**DMXL2 Dmx like 2, Bos taurus [F1MWB8]**

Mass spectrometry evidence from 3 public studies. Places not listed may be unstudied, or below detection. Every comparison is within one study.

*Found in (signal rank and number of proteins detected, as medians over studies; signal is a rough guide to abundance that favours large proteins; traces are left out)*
• arcuate nucleus | no. 210 of 4300 (1 study)
• cerebral cortex | no. 730 of 1200 (1 study)
• anterior pituitary | no. 1600 of 3800 (1 study)